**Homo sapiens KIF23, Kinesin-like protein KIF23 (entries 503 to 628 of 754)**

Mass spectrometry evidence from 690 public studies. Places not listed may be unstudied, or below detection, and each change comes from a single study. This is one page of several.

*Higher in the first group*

oxaliplatin vs untreated, both with OGT knockdown — human SW620 colorectal cancer cells — 5.3× (n=3)
DON vs untreated — human U1 promonocytic cells latently infected with HIV-1 — 1.4× (n=3)
DON plus prostratin vs untreated — human U1 promonocytic cells latently infected with HIV-1 — 1.5× (n=3)
temozolomide for 6 days vs untreated — human U251 glioblastoma cells under continuous temozolomide treatment — 1.6× (n=5)
CPSF6 knockdown vs non-silencing control, both at 32 °C — human U-2 OS osteosarcoma cells — 4× (n=4)
32 °C vs 37 °C in CPSF6 knockdown cells — human U-2 OS osteosarcoma cells — 2.8× (n=4)
DON vs untreated — human U937 promonocytic cells — 1.5× (n=3)
DON plus prostratin vs untreated — human U937 promonocytic cells — 1.5× (n=3)
GRASP55 knockout vs wild type — secreted proteins in culture medium of human WI-26 fibroblasts — 1.8× (n=4)

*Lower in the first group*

6 Gy irradiation (48 h) vs untreated, in PBRM1 knockout cells — human 1BR3-hTERT immortalized fibroblasts — 1.9× (n=2)
A922500 (DGAT1 inhibitor, 72 h) vs untreated — human A375 melanoma cells — 1.7× (n=3)
riboflavin-deficient vs 1 µM riboflavin medium, 144 h — human A375 melanoma cells — 1.6× (n=5)
gefitinib (48 h) vs untreated, both with control siRNA — human A431 epidermoid carcinoma cells — 1.4× (n=3)
PR8 virus with NS1 F103/M106 infection vs mock — human A549 cells — 1.5× (n=6)
RTCB knockout vs non-targeting control, both pre-treated with interferon alpha — human A549 lung adenocarcinoma cells pre-treated with interferon alpha — 2× (n=4)
bleomycin (60 ug/mL, 72 h) vs DMSO control — human A549 lung adenocarcinoma cells — 2.1× (n=5)
dexamethasone (1 µM, 48 h) vs untreated — human A549 lung adenocarcinoma cells — 1.5× (n=4)
influenza A virus infection (18 h) vs mock — human A549 cells — 1.8× (n=3)
cisplatin vs dimethylformamide vehicle — human A549 lung carcinoma cells — 2× (n=5)
tubercidin vs DMSO, SARS-CoV infected — human A549-ACE2 cells — 2× (n=4)
tubercidin vs DMSO, SARS-CoV-2 infected — human A549-ACE2 cells — 1.9× (n=4)
LPS (24 h) vs untreated — differentiated polarized monolayers of human ARPE-19 cells — 1.5× (n=3)
20 µM E2 vs untreated — human BT474 breast cancer cells — 2× (n=4)
RS-35d (20 µM, 24 h) vs DMSO vehicle — human BxPC-3 pancreatic ductal adenocarcinoma cells — 2.4× (n=3)
day 70 vs day 0 of differentiation — human cerebral organoids derived from stem cells — 2.3× (n=4)
day 120 vs day 0 of differentiation — human cerebral organoids derived from stem cells — 2.8× (n=4)
everolimus vs DMSO — CT5-3hTERT cancer-associated fibroblast spheroids — 3.5× (n=3)
14 days of differentiation (PBS) vs undifferentiated — human neural stem cells differentiated in culture for 14 days vs human neural stem cells in culture — 1.8× (n=3)
menadione vs untreated — human DU145 prostate cancer cells — 1.7× (n=4)
GC7 vs untreated — human DU145 prostate cancer cells — 1.6× (n=3)
embryoid body differentiation vs undifferentiated stem cells — embryoid bodies differentiated from human H9 embryonic stem cells vs human H9 embryonic stem cells — 1.4× (n=3)
embryoid body differentiation vs undifferentiated stem cells — embryoid bodies differentiated from human HS980 embryonic stem cells vs human HS980 embryonic stem cells — 1.3× (n=3)
orthochromatic stage vs polychromatophilic stage — FACS-sorted erythroid cells from in vitro differentiation of human CD34+ hematopoietic stem and progenitor cells — 1.9× (n=4)
5 µM FRB44 vs untreated — patient-derived GNS166 glioma stem cells cultured as adherent neural stem cell cultures — 2.2× (n=4)
5 µM FRB56 vs untreated — patient-derived GNS166 glioma stem cells cultured as adherent neural stem cell cultures — 2.5× (n=4)
YRDC knockdown vs control knockdown, both in high threonine medium — human GSC456 glioblastoma stem cells — 1.8× (n=4)
gefitinib-resistant HCC827/GR vs parental HCC827 — human HCC827 lung adenocarcinoma cells — 1.9× (n=3)
TGFB1 (10 ng/mL, 48 h) vs untreated — human HCCLM3 hepatocellular carcinoma cells — 1.6× (n=3)
miR-195-5p mimic vs negative control mimic — human HCT116 colorectal cancer cells — 2.3× (n=3)
E326K GCase overexpression vs empty vector — human Flp-In T-REx HEK293 cells inducibly expressing V5-FLAG-tagged GCase or empty vector — 1.4× (n=2)
GTPBP8 knockout vs wild type — mitochondria isolated from human HEK293 cells — 2.2× (n=3)
cycloheximide (100 µg/ml, 24 h) vs DMSO — human HEK293 cells — 1.3× (n=3)
cysteine-free medium vs complete medium (24 h) — human HEK293T cells — 1.6× (n=4)
acetaminophen plus interleukin-6 vs interleukin-6 alone — human HepG2 hepatoma cells — 1.7× (n=3)
monkeypox virus infection (24 h) vs mock infection (24 h) — human HFF-1 foreskin fibroblast cells — 3.3× (n=5)
vaccinia virus 18 h vs 18 h mock — human HFFF-TERT fibroblasts — 1.5× (n=3)
MVA infection with cytosine arabinoside (18 h) vs mock-infected — human HFFF-TERT telomerase-immortalised foreskin fibroblasts — 1.4× (n=2)
LYN knockout vs wild type — secreted proteins in serum-free conditioned medium of human HS-5 bone marrow stromal cells — quantified only in LYN WT (n=3)
CD44 siRNA knockdown vs control — human Hs578T breast cancer cells — 1.4× (n=3)
miR-940 overexpression vs control pre-miR transfection — human HT-1080 fibrosarcoma cells — 3× (n=4)
RSL3 vs vehicle (DMSO) — human HT-1080 fibrosarcoma cells — 1.5× (n=3)
PHD2 and GSTP1 double knockout vs control — human HT29 colorectal cancer cells — 2.3× (n=3)
ionizing radiation-induced senescence vs proliferating cells — human hTERT RPE-1 retinal pigment epithelial cells — 11× (n=4)
Zika virus infection vs mock, in empty-vector control cells — human Huh7.5 hepatoma cells transduced with lentivirus — 4.6× (n=4)
dengue virus 2 infection vs mock, in empty-vector control cells — human Huh7.5 hepatoma cells transduced with lentivirus — 4.8× (n=5)
day 7 vs day 0 of differentiation — human imBMEP-A immortalized bone marrow erythroid progenitor cells — 1.8× (n=8)
replicative senescent vs proliferative — NP-40-insoluble fraction of human IMR90 lung fibroblasts — 2.5× (n=4)
replicative senescent vs proliferative, both ATP-supplemented — NP-40-insoluble fraction of human IMR90 lung fibroblasts — 2.9× (n=4)
replicative senescent vs proliferative — NP-40-soluble fraction of human IMR90 lung fibroblasts — 2.4× (n=4)
replicative senescent vs proliferative, both ATP-supplemented — NP-40-soluble fraction of human IMR90 lung fibroblasts — 2.3× (n=4)
replicative senescent vs proliferative — total lysate of human IMR90 lung fibroblasts — 2.5× (n=4)
Inflachromene (5 days) vs untreated — proliferative early-passage human IMR90 lung fibroblasts — quantified only in untreated (n=3)
serum starvation (0.01% FBS, 1 day) vs complete medium — proliferative early-passage human IMR90 lung fibroblasts — 8.6× (n=3)
hydrogen peroxide (2 h, lysed 24 h later) vs untreated — proliferative early-passage human IMR90 lung fibroblasts — 3.5× (n=3)
replicative senescence vs proliferative cells — human IMR90 lung fibroblasts — 1.7× (n=4)
induced hepatocytes vs iPSCs, both control — induced hepatocytes differentiated from human iPSCs in culture vs human induced pluripotent stem cells — quantified only in iPSC control (n=5)
Ngn2-induced neurons (18 days) vs hiPSCs — human hiPSC-derived Ngn2-induced neurons vs human hiPSCs — 8× (n=2)
day 1 vs day 0 of neuronal differentiation — H9 human embryonic stem cells differentiating into induced neurons by NGN2 induction — 1.4× (n=2)
day 2 vs day 0 of neuronal differentiation — H9 human embryonic stem cells differentiating into induced neurons by NGN2 induction — 2× (n=2)
day 4 vs day 0 of neuronal differentiation — H9 human embryonic stem cells differentiating into induced neurons by NGN2 induction — 4× (n=2)
day 6 vs day 0 of neuronal differentiation — H9 human embryonic stem cells differentiating into induced neurons by NGN2 induction — 3.9× (n=2); this study has 3 more such comparisons
day 7 of neuronal induction vs undifferentiated iPSCs — human iPSC-derived cells carrying doxycycline-inducible NGN2, cultured feeder-free — quantified only in iPSC (n=3)
day 14 of neuronal induction vs undifferentiated iPSCs — human iPSC-derived cells carrying doxycycline-inducible NGN2, cultured feeder-free — 6× (n=3)
day 60 vs day 5 of maturation, cTnC D65A mutant — human iPSC-derived cardiomyocytes — 9× (n=3)
iPSC-derived endothelial cells (day 21) vs undifferentiated iPSCs — human iPSC-derived endothelial cells vs human induced pluripotent stem cells — 9.9× (n=3)
day 17 of differentiation vs day 0 — human induced pluripotent stem cells differentiated into keratinocytes in culture — 3.4× (n=5)
day 3 of neuronal differentiation vs undifferentiated iPSCs — human KOLF2.1J iPSCs differentiated into neurons in culture — 2.1× (n=5)
day 7 of neuronal differentiation vs undifferentiated iPSCs — human KOLF2.1J iPSCs differentiated into neurons in culture — 5.5× (n=5)
day 10 of neuronal differentiation vs undifferentiated iPSCs — human KOLF2.1J iPSCs differentiated into neurons in culture — 6.8× (n=5)
day 14 of neuronal differentiation vs undifferentiated iPSCs — human KOLF2.1J iPSCs differentiated into neurons in culture — 20× (n=5)
day 21 of neuronal differentiation vs undifferentiated iPSCs — human KOLF2.1J iPSCs differentiated into neurons in culture — 4× (n=5)
day 1 vs day 0 of doxycycline-induced NGN3 differentiation — human NGN3-inducible iPSC-derived neurons (NGN3m line) differentiated in culture — 2× (n=3)
day 3 vs day 0 of doxycycline-induced NGN3 differentiation — human NGN3-inducible iPSC-derived neurons (NGN3m line) differentiated in culture — 2.1× (n=3)
day 5 vs day 0 of doxycycline-induced NGN3 differentiation — human NGN3-inducible iPSC-derived neurons (NGN3m line) differentiated in culture — 4.8× (n=3)
day 5 vs day 3 of doxycycline-induced NGN3 differentiation — human NGN3-inducible iPSC-derived neurons (NGN3m line) differentiated in culture — 2× (n=3)
day 13 of differentiation vs day 0 iPSCs — human Ff-I01 iPSCs differentiated into hepatocyte-like cells in 2D culture — 2× (n=3)
day 17 of differentiation vs day 0 iPSCs — human Ff-I01 iPSCs differentiated into hepatocyte-like cells in 2D culture — 4× (n=2)
day 21 of differentiation vs day 0 iPSCs — human Ff-I01 iPSCs differentiated into hepatocyte-like cells in 2D culture — 4.3× (n=3)
chronic BRAF-inhibitor resistant vs parental, both DMSO-treated — human K029A melanoma cells — 1.8× (n=3)
PMA vs untreated, in SNORD127-inactivated cells — human K562 cells with SNORD127 gene inactivated — 2× (n=3)
PMA vs untreated, in SNORD98-inactivated cells — human K562 cells with SNORD98 gene inactivated — 2× (n=4)
PMA vs untreated, in SNORD91A-inactivated cells — human K562 cells with SNORD91A gene inactivated — 2.5× (n=4)
ATP6V1E1 knockdown vs non-targeting control — lysosomes isolated by Lyso-IP from human K562 CRISPRi cells (total lysosomal extract) — 1.9× (n=3)
differentiation day 1 (24 h) vs proliferating myoblasts (day -1) — immortalized human KM155C25 skeletal muscle satellite cells — 1.6× (n=3)
differentiation day 2 (48 h) vs proliferating myoblasts (day -1) — immortalized human KM155C25 skeletal muscle satellite cells — 2.1× (n=3)
differentiation day 3 (72 h) vs proliferating myoblasts (day -1) — immortalized human KM155C25 skeletal muscle satellite cells — 2.5× (n=3)
differentiation day 4 (96 h) vs proliferating myoblasts (day -1) — immortalized human KM155C25 skeletal muscle satellite cells — 2.8× (n=3)
RUNX1 depletion vs control — RNA-crosslinked protein interphase (OOPS) from human KU812 cells — 1.5× (n=3)
compound T (48 h) vs DMSO — human LNCaP cells — 2.1× (n=3)
day 15 of differentiation vs day 0, wild type — human LUHMES cells differentiated towards neurons in culture — 3.5× (n=3)
FGF2 (24 h) vs control — human MCF-7 breast cancer cells — 2.9× (n=3)
FGF4 (24 h) vs control — human MCF-7 breast cancer cells — 2.1× (n=3)
STARD7 shRNA knockdown vs control shRNA — human MCF7 breast cancer cells — 2.8× (n=3)
palbociclib (7 days) vs DMSO, in serum-containing medium — human MDA-MB-231 breast cancer cells — 2.8× (n=2)
palbociclib (7 days) vs DMSO, serum-free medium for the last 24 h — human MDA-MB-231 breast cancer cells — 3.1× (n=3)
doxycycline-induced CTTN knockdown vs uninduced — Mel-167 circulating melanoma tumor cell line with doxycycline-inducible CTTN shRNA — 3.4× (n=3)
day 2 vs day 0 of adipogenic induction, no inhibitor — human mesenchymal stem cells during induced adipogenic differentiation — 2.3× (n=3)
palbociclib (24 h) vs DMSO — human MM.1S multiple myeloma cells — 2.1× (n=2)
YKL-06-102 (24 h) vs DMSO — human MM.1S multiple myeloma cells — 1.9× (n=2)
E14 (1 µM, 18 h) vs DMSO — human MM.1S multiple myeloma cells — 1.6× (n=4)
100 nM crenolanib vs DMSO control — extracellular vesicles secreted by human MOLM-14 acute myeloid leukemia cells — 3.4× (n=3)
10 nM crenolanib plus 50 nM HPI-1 vs DMSO control — extracellular vesicles secreted by human MOLM-14 acute myeloid leukemia cells — 2.4× (n=3)
IFN-γ (48 h) vs no IFN-γ, both with PTP4A1 siRNA — human NCI-H1944 lung adenocarcinoma cells — 1.4× (n=3)
doxycycline-induced CDS2 knockout vs DMSO vehicle — human OMM2.5 uveal melanoma cells expressing Cas9 with a doxycycline-inducible CDS2 sgRNA — 3.1× (n=3)
MEK inhibitor (72 h) vs DMSO — human high-grade serous ovarian cancer cells — 1.6× (n=3)
RMC-7977 (24 h) vs DMSO — human PANC-1 pancreatic cancer cells — 1.8× (n=3)
RMC-7977 (168 h) vs DMSO — human PANC-1 pancreatic cancer cells — 1.9× (n=3)
sotorasib (5 days) vs DMSO — human pancreatic ductal adenocarcinoma cells — 1.9× (n=3)
day 59 duct-like organoids vs day 13 pancreatic progenitors — pancreatic cells differentiated in vitro from human embryonic stem cell line HUES8 — 1.5× (n=3)
compound T (48 h) vs DMSO — human PC3 cells — 2.1× (n=3)
day 3 vs day 0 of neuronal induction, 2D culture — human ReNcell neural stem cells differentiated into neurons — 8.9× (n=2)
day 8 vs day 0 of neuronal induction, 2D culture — human ReNcell neural stem cells differentiated into neurons — 7.7× (n=2)
day 18 vs day 0 of neuronal induction, 2D culture — human ReNcell neural stem cells differentiated into neurons — 3.4× (n=2)
differentiation for 10 days vs undifferentiated, wild type — human SH-SY5Y neuroblastoma cells — 15× (n=3)
10-fold excess cysteine vs complete medium (24 h) — human SKBR3 cells — 1.8× (n=3)
SW620 vs SW480 cells — human SW620 colorectal adenocarcinoma cells vs human SW480 colorectal adenocarcinoma cells — 1.9× (n=3)